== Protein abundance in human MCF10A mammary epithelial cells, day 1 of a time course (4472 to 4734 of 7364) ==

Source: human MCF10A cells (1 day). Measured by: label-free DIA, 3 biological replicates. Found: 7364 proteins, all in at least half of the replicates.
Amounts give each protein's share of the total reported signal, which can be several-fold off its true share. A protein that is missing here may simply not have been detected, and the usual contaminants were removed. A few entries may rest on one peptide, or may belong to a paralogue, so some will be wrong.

- NUF2	6.9 ppm
- MRPL33	6.9 ppm
- PDRG1	6.9 ppm
- SETDB1	6.9 ppm
- TMEM14C	6.9 ppm
- SPRY4	6.9 ppm
- BLOC1S3	6.9 ppm
- TOP1MT	6.9 ppm
- HMOX1	6.9 ppm
- SLC38A2	6.9 ppm
- COL4A2	6.9 ppm
- RSRC2	6.9 ppm
- ITPRIP	6.8 ppm
- SUPT4H1	6.8 ppm
- TTI2	6.8 ppm
- KLHDC4	6.8 ppm
- KNTC1	6.8 ppm
- ARHGAP12	6.8 ppm
- HEATR6	6.8 ppm
- STK17A	6.8 ppm
- UQCC2	6.8 ppm
- MLPH	6.8 ppm
- CASP7	6.8 ppm
- MAGOH	6.8 ppm
- CDKN2AIPNL	6.8 ppm
- CFDP1	6.8 ppm
- DHX32	6.8 ppm
- KIAA1143	6.8 ppm
- CLMN	6.8 ppm
- TCP11L1	6.8 ppm
- GAA	6.8 ppm
- ULK3	6.8 ppm
- SDR39U1	6.8 ppm
- ACOT8	6.8 ppm
- MTRES1	6.7 ppm
- STK11IP	6.7 ppm
- UGGT2	6.7 ppm
- USP25	6.7 ppm
- RUSF1	6.7 ppm
- PLXNA2	6.7 ppm
- ATPAF1	6.7 ppm
- PRUNE1	6.7 ppm
- TMEM68	6.7 ppm
- NUDT15	6.7 ppm
- INIP	6.7 ppm
- PPP1R11	6.7 ppm
- UQCRH	6.7 ppm
- EFNB2	6.7 ppm
- SLC25A17	6.7 ppm
- SLC20A2	6.7 ppm
- SFSWAP	6.7 ppm
- DNAJB6	6.7 ppm
- UBL5	6.7 ppm
- NFYA	6.7 ppm
- STARD10	6.6 ppm
- NDUFA3	6.6 ppm
- MLF2	6.6 ppm
- DAGLB	6.6 ppm
- SENP1	6.6 ppm
- CMTM6	6.6 ppm
- RAMAC	6.6 ppm
- ATP6V0A2	6.6 ppm
- BABAM2	6.6 ppm
- C8orf82	6.6 ppm
- COBLL1	6.6 ppm
- FCSK	6.6 ppm
- GCFC2	6.6 ppm
- LIMCH1	6.6 ppm
- ACSF2	6.6 ppm
- HACL1	6.6 ppm
- CDC34	6.6 ppm
- FANCI	6.6 ppm
- RAB5IF	6.6 ppm
- KIF22	6.6 ppm
- GLE1	6.6 ppm
- TMEM40	6.6 ppm
- SRP19	6.5 ppm
- ABHD12	6.5 ppm
- TTC5	6.5 ppm
- VAC14	6.5 ppm
- ERVK3-1	6.5 ppm
- TSC22D2	6.5 ppm
- SH3D19	6.5 ppm
- POLR2J	6.5 ppm
- GCC1	6.5 ppm
- GALK2	6.5 ppm
- KCTD9	6.5 ppm
- C19orf25	6.5 ppm
- SMYD2	6.5 ppm
- BCL2L1	6.5 ppm
- SIGMAR1	6.5 ppm
- TPMT	6.5 ppm
- MEAF6	6.5 ppm
- MRPL35	6.5 ppm
- GINS2	6.5 ppm
- TUSC3	6.5 ppm
- CCDC9	6.5 ppm
- METTL15	6.5 ppm
- PMF1	6.5 ppm
- GSTT1	6.5 ppm
- AAMDC	6.4 ppm
- TMEM256	6.4 ppm
- RNASEH2B	6.4 ppm
- EMSY	6.4 ppm
- GOLM2	6.4 ppm
- USP34	6.4 ppm
- PRMT7	6.4 ppm
- GLRX2	6.4 ppm
- ECD	6.4 ppm
- HEMK2	6.4 ppm
- QRSL1	6.4 ppm
- CDC42SE2	6.4 ppm
- QSOX1	6.4 ppm
- USP48	6.4 ppm
- ZBTB7B	6.4 ppm
- COMMD5	6.4 ppm
- TMEM161A	6.4 ppm
- FUCA2	6.4 ppm
- MED16	6.4 ppm
- SIPA1L1	6.4 ppm
- PDF	6.4 ppm
- TXNIP	6.4 ppm
- CDC42EP1	6.3 ppm
- POLR3C	6.3 ppm
- RPP25L	6.3 ppm
- NOL12	6.3 ppm
- ICMT	6.3 ppm
- ATP6V0C	6.3 ppm
- GTPBP6	6.3 ppm
- COMMD1	6.3 ppm
- CPSF4	6.3 ppm
- HIP1	6.3 ppm
- ZNF800	6.3 ppm
- NAXD	6.3 ppm
- MPV17	6.3 ppm
- UNC119	6.3 ppm
- CFAP36	6.3 ppm
- LPCAT3	6.3 ppm
- ATAD2B	6.3 ppm
- CYTH3/CYTH2	6.3 ppm
- HS2ST1	6.3 ppm
- PAK1	6.3 ppm
- FOXRED1	6.3 ppm
- ITPKC	6.3 ppm
- NIPBL	6.3 ppm
- PECR	6.2 ppm
- SPNS1	6.2 ppm
- KRI1	6.2 ppm
- CDK17	6.2 ppm
- PODXL	6.2 ppm
- POLR3F	6.2 ppm
- MTO1	6.2 ppm
- DUSP11	6.2 ppm
- SIRT5	6.2 ppm
- UBE2B	6.2 ppm
- FAM120B	6.2 ppm
- SNUPN	6.2 ppm
- TSC22D4	6.2 ppm
- ADD3	6.2 ppm
- POLA2	6.2 ppm
- MIEN1	6.2 ppm
- INTS8	6.1 ppm
- XPC	6.1 ppm
- TIMM17A	6.1 ppm
- PSMG4	6.1 ppm
- ZDHHC5	6.1 ppm
- NDUFAF1	6.1 ppm
- STK4	6.1 ppm
- CAMKK2	6.1 ppm
- CCDC134	6.1 ppm
- UGT8	6.1 ppm
- IVNS1ABP	6.1 ppm
- OXR1	6.1 ppm
- MINDY3	6.1 ppm
- METTL9	6.1 ppm
- GK	6.1 ppm
- CNOT8	6.1 ppm
- CPNE8	6.1 ppm
- CROT	6.1 ppm
- F8A1	6.1 ppm
- RFX1	6 ppm
- ARIH2	6 ppm
- LPIN1	6 ppm
- BORCS5	6 ppm
- APBB2	6 ppm
- ANAPC4	6 ppm
- DPY19L1	6 ppm
- WAC	6 ppm
- LSM14B	6 ppm
- MORC2	6 ppm
- FAS	6 ppm
- GCSH	6 ppm
- MTM1	6 ppm
- UPF3B	6 ppm
- SUMO4	6 ppm
- NPEPL1	6 ppm
- RCOR3	6 ppm
- SLC12A9	6 ppm
- HOOK2	5.9 ppm
- STAG1	5.9 ppm
- CKAP2	5.9 ppm
- AGAP3	5.9 ppm
- PDZD11	5.9 ppm
- SELENOS	5.9 ppm
- TRIM11	5.9 ppm
- LGMN	5.9 ppm
- RAB6B	5.9 ppm
- CHMP6	5.9 ppm
- TGFB1	5.9 ppm
- RTF2	5.9 ppm
- RAPGEF6	5.9 ppm
- WIPI2	5.9 ppm
- PPP1R13B	5.9 ppm
- FZD6	5.9 ppm
- CEBPB	5.9 ppm
- GMIP	5.9 ppm
- TMEM258	5.9 ppm
- PRIM1	5.9 ppm
- SLC30A6	5.9 ppm
- NMNAT1	5.9 ppm
- POU2F1	5.9 ppm
- PNPLA2	5.9 ppm
- POLB	5.9 ppm
- CHTF18	5.9 ppm
- EIF4A2	5.9 ppm
- IMPACT	5.9 ppm
- ZNF512	5.9 ppm
- HMGCR	5.9 ppm
- PAAF1	5.9 ppm
- MAOA	5.9 ppm
- TMEM50A	5.8 ppm
- HSDL1	5.8 ppm
- TMEM160	5.8 ppm
- MYH1	5.8 ppm
- SLC39A14	5.8 ppm
- WDR45B	5.8 ppm
- SEPTIN6	5.8 ppm
- VPS39	5.8 ppm
- VPS13A	5.8 ppm
- PPP1R14C	5.8 ppm
- PDCD2	5.8 ppm
- SLC5A6	5.8 ppm
- ASF1A	5.8 ppm
- RPLP0P6	5.8 ppm
- PLGRKT	5.8 ppm
- SPOUT1	5.8 ppm
- NAA38	5.8 ppm
- COQ7	5.8 ppm
- PIGO	5.8 ppm
- DVL2	5.8 ppm
- UBL7	5.8 ppm
- FUNDC2	5.8 ppm
- EPB41L1	5.8 ppm
- RUNDC1	5.8 ppm
- WBP2	5.8 ppm
- IFI35	5.8 ppm
- EXOG	5.8 ppm
- COMMD7	5.8 ppm
- ATRIP	5.8 ppm
- TXNL4A	5.8 ppm
- DERL2	5.8 ppm
- ETV3	5.8 ppm
- DTD2	5.7 ppm